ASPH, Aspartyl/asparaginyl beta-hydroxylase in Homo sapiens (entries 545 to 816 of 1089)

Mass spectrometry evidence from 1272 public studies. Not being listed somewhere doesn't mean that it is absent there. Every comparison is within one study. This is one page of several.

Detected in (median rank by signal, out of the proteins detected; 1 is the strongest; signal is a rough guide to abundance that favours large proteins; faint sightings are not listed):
  heart | #1400 of 3500 (4 studies, 1200 to 2000)
  kidney organoids | #1500 of 3800 (2 studies, 1400 to 1500)
  H1792 cells | #1300 of 2900 (1 study)
  head and neck squamous cell carcinoma tumor | #2300 of 9200 (1 study)
  UM-UC-3 cells | #1700 of 5200 (1 study)
  HGEK-16 gingival keratinocytes | #1300 of 3100 (1 study)
  SK-MEL-147 cells | #2100 of 8000 (1 study)
  granulosa cells | #1500 of 4000 (4 studies, 540 to 1700)
  keratinocytes | #1500 of 4100 (6 studies, 300 to 2400)
  NB1 cells | #2200 of 8300 (2 studies, 1300 to 3100)
  MFM223 and MDA-MB-231 cells | #2000 of 6900 (1 study)
  medulla oblongata | #1300 of 2900 (1 study)
  ECRF24 cells | #1400 of 3300 (1 study)
  hESC-derived organoids | #2100 of 7200 (1 study)
  blood serum | #890 of 1300 (1 study)
  placental villi | #1400 of 3200 (1 study)
  iPSC-derived midbrain progenitor cells | #2000 of 6700 (1 study)
  brain | #1800 of 5100 (3 studies, 1200 to 2300)
  podocytes | #1300 of 2700 (2 studies, 1100 to 1500)
  aortic valve | #1500 of 3800 (1 study)
  cerebellum | #1500 of 3500 (4 studies, 1100 to 2100)
  N/TERT keratinocytes | #1700 of 4700 (1 study)
  HGEK-16 gingival keratinocytes (Homo sapiens with Aggregatibacter aphrophilus with Aggregatibacter actinomycetemcomitans) | #1400 of 3300 (1 study)
  pancreas | #2000 of 6200 (3 studies, 2000 to 2700)
  LX-2 cells | #2100 of 7300 (2 studies, 2100 to 2200)
  SK-N-BE(2) cells | #2000 of 6600 (2 studies, 1600 to 2500)
  mature monocyte-derived dendritic cells | #1500 of 3800 (1 study)
  NCI-H292 cells | #2000 of 6000 (1 study)
  brainstem organoids | #1400 of 3000 (1 study)
  LS174T cells | #1700 of 4700 (2 studies, 1500 to 2000)
  HGEK-16 gingival keratinocytes (Homo sapiens with Aggregatibacter actinomycetemcomitans) | #1500 of 3300 (1 study)
  WPMY-1 cells | #1400 of 3100 (1 study)
  SK-MEL-2 cells | #2100 of 6600 (1 study)
  induced pluripotent stem cells | #2200 of 7700 (15 studies, middle half 1900 to 2900)
  mature monocyte-derived dendritic cells (Homo sapiens with human herpesvirus 2) | #1600 of 3800 (1 study)
  kidney tubules | #1800 of 5000 (1 study)
  HGEK-16 gingival keratinocytes (Homo sapiens with Aggregatibacter aphrophilus) | #1500 of 3300 (1 study)
  pheochromocytoma cells | #1500 of 3600 (1 study)
  SK-BR-3 cells | #1900 of 5600 (3 studies, 1700 to 2300)
  high-grade glioma | #1700 of 4600 (1 study)
  endometrium | #1600 of 4000 (1 study)
  melanoma tumor | #1400 of 2700 (1 study)
  HEK293 cells | #2100 of 6800 (37 studies, middle half 1600 to 2400)
  NCI-H660 cells | #2500 of 9500 (1 study)
  gastric tumor stroma | #1000 of 1500 (1 study)
  DAOY cells | #2000 of 5900 (2 studies, 1700 to 2300)
  rectal cancer | #1600 of 4000 (1 study)
  HAP1 cells | #2200 of 7100 (9 studies, middle half 2100 to 2800)
  peripheral blood mononuclear cells | #2100 of 6300 (3 studies, 1700 to 2500)
  2102Ep cells | #1500 of 3200 (1 study)
  intermediate monocytes | #1700 of 4100 (1 study)
  SQ20B cells | #1500 of 3200 (1 study)
  pelvis | #1900 of 5400 (1 study)
  Ewing sarcoma xenograft tumors (Homo sapiens with Mus musculus) | #2000 of 5600 (1 study)
  BLM cells | #2300 of 7700 (1 study)
  lymph node | #1200 of 2000 (1 study)
  iPSC-derived midbrain dopaminergic neurons | #2200 of 6800 (2 studies, 1900 to 2500)
  platelets | #1600 of 3500 (4 studies, 1300 to 2100)
  bronchoalveolar lavage fluid | #1800 of 4600 (1 study)
  IGROV1 cells | #2000 of 5200 (1 study)
  T-REx-293 cells | #2300 of 7100 (2 studies, 2100 to 2400)
  SUIT-2 cells | #1400 of 2500 (1 study)
  left ventricle | #2000 of 5000 (5 studies, 1300 to 2300)
  MOLT-4 cells | #2100 of 5600 (2 studies, 1700 to 2400)
  MOLM-13 cells | #2400 of 7600 (2 studies, 2100 to 2700)
  MV4-11 cells | #2300 of 6700 (5 studies, 1700 to 2400)
  A673 cells | #2100 of 5900 (2 studies, 1700 to 2600)
  alveolar type 2 epithelial cells | #1400 of 2600 (1 study)
  Burkitt lymphoma tumor | #2000 of 4900 (1 study)
  iPSC-derived neurons | #2300 of 6900 (5 studies, 2000 to 4000)
  monocyte-derived mature dendritic cells (Homo sapiens with Human alphaherpesvirus 2) | #1800 of 3900 (1 study)
  exocrine pancreas | #2200 of 5800 (2 studies, 1900 to 2400)
  MO3.13 cells | #1300 of 2000 (3 studies, 840 to 1300)
  iPS cells | #1800 of 3800 (4 studies, 1400 to 4300)
  T47D cells | #2000 of 4800 (7 studies, 1600 to 2800)
  Huh7 xenograft tumor (Homo sapiens with Mus musculus) | #1900 of 4400 (1 study)
  teratoma | #1700 of 3400 (1 study)
  QBI-293 cells | #2400 of 7000 (1 study)
  colon goblet cells | #2400 of 6800 (1 study)
  nasal epithelium ALI culture (Homo sapiens with Severe acute respiratory syndrome coronavirus 2) | #1900 of 4300 (1 study)
  iPSC-derived myoblasts | #2200 of 5700 (1 study)
  HEL92.1.7 cells | #2200 of 5800 (1 study)
  HEK293T cells | #2200 of 5800 (32 studies, middle half 1900 to 2700)
  Merkel cell carcinoma xenograft tumor (Homo sapiens with Mus musculus) | #3000 of 11000 (1 study)
  CD34+ bone marrow cells | #1900 of 4100 (1 study)
  SK-MEL-239 cells | #2000 of 4700 (1 study)
  left ventricle myocardium | #1500 of 2700 (2 studies, 1500 to 1600)
  colon mucosa | #1800 of 3700 (4 studies, 1700 to 2000)
  stratum corneum | #1800 of 3500 (1 study)
  epidermis of skin equivalent | #1800 of 3700 (1 study)
  pancreatic β-like cell spheroids | #1400 of 2400 (1 study)
  interventricular septum | #2200 of 5400 (1 study)
  Kasumi-1 cells | #2000 of 4500 (3 studies, 1700 to 2000)
  right ventricle myocardium | #1500 of 2600 (1 study)
  dorsolateral prefrontal cortex | #1600 of 2800 (1 study)
  transplanted colon organoids | #2100 of 4700 (1 study)
  A2780 cells | #2600 of 7300 (3 studies, 2600 to 4700)
  ME-1 cells | #2300 of 5800 (1 study)
  decidua | #1300 of 1900 (1 study)
  2-cell embryo | #2400 of 6100 (1 study)
  skin organoid epidermis | #2600 of 7100 (1 study)
  MelJuSo cells | #2200 of 5000 (2 studies, 1300 to 3000)
  placenta | #1500 of 2500 (1 study)
  white matter | #2200 of 5200 (2 studies, 2000 to 2400)
  LN-229 cells | #1700 of 2900 (1 study)
  143B cells | #2100 of 4500 (1 study)
  IMR-32 cells | #1700 of 3200 (1 study)
  nasal epithelium ALI culture | #2000 of 4300 (1 study)
  brain organoids (Homo sapiens with Oropouche virus) | #2300 of 5200 (1 study)
  CaOV3 cells | #2200 of 5000 (1 study)
  Purkinje cells | #1800 of 3400 (1 study)
  occipital cortex | #2000 of 3800 (1 study)
  monocyte-derived mature dendritic cells (Homo sapiens with Human alphaherpesvirus 1) | #2000 of 3900 (1 study)
  olfactory bulb | #1900 of 3300 (1 study)
  ileum | #1900 of 3500 (1 study)
  vertebra | #2500 of 5700 (1 study)
  soleus muscle | #2200 of 4700 (2 studies, 1700 to 2700)
  MM.1S cells | #2400 of 5600 (6 studies, 1200 to 4700)
  frontal lobe | #1800 of 3000 (1 study)
  BE(2)-C cells | #2800 of 7400 (1 study)
  MEG-01 cells | #2800 of 7300 (2 studies, 2300 to 3300)
  monocyte-derived mature dendritic cells | #2100 of 3900 (1 study)
  NB4 cells | #2600 of 6000 (1 study)
  HUVEC-CS cells | #2600 of 5900 (1 study)
  cerebral cortex | #2500 of 5500 (4 studies, 2400 to 2600)
  K562 cells | #2800 of 7100 (11 studies, middle half 2700 to 3700)
  SU-DIPGXIII cells | #1700 of 2600 (1 study)
  HL-60 cells | #2600 of 5800 (2 studies, 2300 to 2900)
  bone marrow plasma cells | #2400 of 4900 (2 studies, 2300 to 2500)
  SaOS-2 cells | #2500 of 5400 (2 studies, 2000 to 3100)
  HEL cells | #2600 of 5500 (1 study)
  MIA PaCa-2 cells | #2700 of 6100 (7 studies, 1300 to 3300)
  ACHN cells | #2000 of 3400 (1 study)
  LUHMES cells | #2400 of 4700 (2 studies, 2100 to 2700)
  differentiated neurons | #2000 of 3200 (1 study)
  mature monocyte-derived dendritic cells (Homo sapiens with human herpesvirus 1) | #2100 of 3800 (1 study)
  brainstem | #2200 of 4000 (1 study)
  neural stem cell spheroids | #1800 of 2600 (1 study)
  sperm | #2800 of 6300 (2 studies, 2600 to 3000)
  iPSC-derived cardiomyocyte differentiation culture | #2400 of 4400 (1 study)
  monocytes | #2200 of 3900 (1 study)
  SW48 cells | #2100 of 3400 (1 study)
  frontal cortex | #2300 of 3900 (2 studies, 2100 to 2400)
  jejunal mucosa | #2900 of 6400 (1 study)
  SK-N-BE(2) cells (Homo sapiens with Human alphaherpesvirus 3) | #2700 of 5600 (1 study)
  prostate tumor orthograft (Homo sapiens with Mus musculus) | #2000 of 3000 (1 study)
  Mono-Mac-6 cells | #2800 of 6000 (1 study)
  hippocampus | #2500 of 4700 (2 studies, 2400 to 2700)
  parietal cortex | #2200 of 3700 (1 study)
  OCI-AML5 cells | #2800 of 5900 (1 study)
  temporal cortex | #2600 of 4800 (2 studies, 2500 to 2600)
  MNT-1 cells | #2800 of 5800 (2 studies, 2200 to 3400)
  A431/CCKBR cells | #2200 of 3500 (1 study)
  NT2-D1 cells | #2600 of 4800 (1 study)
  CA1 region of hippocampus | #2700 of 5300 (1 study)
  SK-HEP-1 cells | #2300 of 3600 (1 study)
  paraganglioma | #2200 of 3500 (1 study)
  SH-SY5Y cells | #3300 of 7500 (12 studies, middle half 2700 to 3700)
  OCI-AML2 cells | #2800 of 5200 (2 studies, 2600 to 2900)
  RS4;11 cells | #2900 of 5800 (1 study)
  neuroepithelial stem cells | #2200 of 3200 (1 study)
  U-937 cells | #2900 of 5800 (3 studies, 2900 to 3600)
  SET-2 cells | #3000 of 5900 (1 study)
  SK-N-BE(2)-C cells | #2700 of 4700 (1 study)
  iPSC-derived cortical neurons | #2900 of 5500 (2 studies, 2700 to 3100)
  T-ALL cells | #3400 of 7500 (1 study)
  SKM-1 cells | #3000 of 6000 (1 study)
  JJN-3 cells | #3600 of 8400 (1 study)
  OVSAHO cells | #2800 of 5000 (1 study)
  trophoblast stem cells | #2900 of 5200 (2 studies, 2000 to 3800)
  HEK293 Flp-In cells | #3700 of 8400 (1 study)
  dentate gyrus | #2800 of 4900 (1 study)
  MM6 cells | #3100 of 5900 (1 study)
  iPSC-derived dopaminergic neurons | #3800 of 8800 (1 study)
  COR-L24 cells | #3800 of 8500 (1 study)
  entorhinal cortex | #2900 of 4800 (1 study)
  EOL-1 cells | #3200 of 5900 (1 study)
  THP-1 cells (Homo sapiens with Semliki Forest virus) | #2900 of 4900 (1 study)
  OCI-AML3 cells | #3000 of 5200 (2 studies, 2700 to 3200)
  jejunal enterocytes | #3300 of 6200 (1 study)
  SIG-M5 cells | #3200 of 5800 (1 study)
  naive pluripotent stem cells | #2800 of 4300 (1 study)
  trophectoderm-like cells | #3900 of 8600 (1 study)
  HEK293A cells | #2800 of 4400 (1 study)
  germinal vesicle oocytes | #3300 of 6000 (1 study)
  HEK293T cells (Homo sapiens with Severe acute respiratory syndrome coronavirus 2) | #3100 of 5200 (1 study)
  NIH:OVCAR-3 cells | #3000 of 4900 (1 study)
  ML-2 cells | #3300 of 5800 (1 study)
  B cells | #3100 of 4900 (2 studies, 2000 to 4200)
  PLB-985 cells | #3400 of 5900 (1 study)
  UT-7 cells | #3400 of 5900 (1 study)
  perirhinal cortex | #3200 of 4900 (1 study)
  substantia nigra | #3300 of 5000 (2 studies, 3100 to 3400)
  KCNR cells | #4400 of 8700 (1 study)
  blood neutrophils | #3300 of 4800 (2 studies, 3100 to 3500)
  AMO-1 cells | #3400 of 5300 (1 study)
  blastocyst | #3600 of 5800 (1 study)
  CD4+ T cells | #4300 of 7700 (1 study)
  tonsil | #3500 of 5000 (1 study)
  Flp-In 293 cells | #4600 of 7700 (1 study)
  Mast97 cells | #5100 of 8700 (1 study)
  Jurkat cells | #4900 of 8000 (4 studies, 3900 to 6200)
  MAST109 cells | #5300 of 8700 (1 study)
  NALM-6 cells | #5400 of 8100 (1 study)
  hippocampal graft (Homo sapiens with Mus musculus) | #5300 of 7600 (1 study)
  OPM-2 cells | #5500 of 8100 (1 study)
  lymphoma cell lines | #5900 of 9100 (1 study)

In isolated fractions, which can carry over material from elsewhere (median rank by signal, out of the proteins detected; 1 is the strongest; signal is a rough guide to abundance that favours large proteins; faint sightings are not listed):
  adipocytes, mitochondria | #17 of 2000 (1 study)
  NCI-H358 cells in decellularized lung scaffold, extracellular matrix extract (Homo sapiens with Rattus norvegicus) | #26 of 3000 (1 study)
  metastatic melanoma tissue, extracellular vesicles | #81 of 6000 (1 study)
  A549 cells, early endosomes (Homo sapiens with Influenza A virus) | #110 of 7400 (1 study)
  trophectoderm stem cells, nanovesicles | #58 of 2100 (1 study)
  adipocytes, extracellular vesicles | #41 of 920 (1 study)
  kidney organoids, cell surface | #28 of 350 (1 study)
  PNT2 cells, membranes | #91 of 3000 (1 study)
  lung fibroblasts, extracellular matrix | #56 of 850 (1 study)
  PC-3 cells, membranes | #160 of 4600 (1 study)
  fibroblasts, organelles | #200 of 6700 (1 study)
  HEK293T cells, REEP5-positive ER membrane vesicles | #150 of 3700 (1 study)
  Caco-2 cells, membranes | #130 of 2600 (1 study)
  fibroblasts, organelles (Homo sapiens with Murine respirovirus) | #210 of 6700 (1 study)
  glioblastoma cells, mitochondria-associated membranes | #230 of 7500 (1 study)
  A549 cells, late endosomes (Homo sapiens with Influenza A virus) | #230 of 7200 (1 study)
  HCT116 cells, mitochondria | #150 of 2700 (1 study)
  retinal pigment epithelium, mitochondria-enriched fraction | #180 of 4100 (1 study)
  pancreatic cancer cell lines, nucleus | #160 of 2800 (1 study)
  pancreatic cancer cell lines, cell surface | #180 of 3600 (1 study)
  HF-TERT fibroblasts, cell surface (Homo sapiens with human cytomegalovirus) | #130 of 1700 (1 study)
  NCI-H358 tumoroids, extracellular matrix extract | #160 of 2500 (1 study)
  HEK293T cells, SEC61b-positive ER membrane vesicles | #140 of 1700 (1 study)
  fibroblasts, nucleus (Homo sapiens with Murine respirovirus) | #280 of 6600 (1 study)
  fibroblasts, nucleus | #280 of 6600 (1 study)
  engineered vascular tissue, soluble extract | #360 of 8100 (1 study)
  RPE1 cells, chromatin | #280 of 4600 (1 study)
  MRC-5 cells, membranes | #240 of 2800 (1 study)
  iPSC-derived cardiac fibroblast matrix, decellularized extracellular matrix | #350 of 5700 (1 study)
  HCT116 cells, membranes | #260 of 3100 (2 studies, 180 to 340)
  engineered vascular tissue, ECM-enriched extract (guanidine) | #420 of 7800 (1 study)
  SK-N-AS cells, plasma membrane | #320 of 4400 (1 study)
  foreskin fibroblasts, cytoplasm | #370 of 5900 (1 study)
  fibroblasts, mitochondria-enriched membranes | #270 of 3100 (1 study)
  retina, RIPA buffer extract | #340 of 4600 (1 study)
  IMR-90 cells, lysosomes | #180 of 1300 (1 study)
  Huh7 cells, polysomes (Homo sapiens with Poliovirus) | #180 of 990 (1 study)
  MCF-12F cells, mitochondria | #260 of 2100 (1 study)
  trophectoderm stem cells, cell surface | #180 of 1000 (1 study)
  HepG2 cells, mitochondria | #240 of 1700 (1 study)
  Huh7 cells, polysomes | #200 of 990 (1 study)
  IMR-90 cells, insoluble fraction | #540 of 7300 (1 study)
  breast adipose tissue, extracellular vesicles | #330 of 2300 (1 study)
  virions (Human betaherpesvirus 5 with Homo sapiens) | #360 of 2800 (1 study)
  omentum, extracellular matrix | #190 of 730 (1 study)
  myoblasts, membranes | #380 of 3000 (1 study)
  Huh7 cells, polysomes (Homo sapiens with Dengue virus) | #210 of 880 (1 study)
  ARPE-19 cells, late endosomes | #350 of 2400 (1 study)
  Huh7 cells, polysomes (Homo sapiens with Zika virus) | #220 of 960 (1 study)
  HCT116 cells, nucleus | #410 of 3100 (4 studies, 210 to 570)
  trophectoderm stem cells, extracellular vesicles | #350 of 2300 (1 study)
  U2OS cells, mitochondria | #340 of 2100 (1 study)
  WI-26 fibroblasts, culture medium | #330 of 2000 (1 study)
  fibroblasts, mitochondria | #360 of 2300 (1 study)
  OVCAR-8 cells, cell surface | #270 of 1300 (1 study)
  HEK293T cells, microsomes | #610 of 6400 (1 study)
  T47D cells, mitochondria | #380 of 2100 (1 study)
  MDA-MB-231 cells, mitochondria | #380 of 2100 (1 study)
  16HBE14o- cells, microvesicles | #530 of 3800 (1 study)
  SHEP21N cells, membranes | #490 of 3200 (1 study)
  ASC52telo cells, extracellular vesicles | #540 of 3700 (1 study)
  liver, microsomes | #550 of 3800 (1 study)
  SiHa cells, cytoplasm | #420 of 2200 (1 study)
  ARPE-19 cells, early endosomes | #460 of 2600 (1 study)
  RPE1 cells, DNA-protein cross-links | #440 of 2200 (1 study)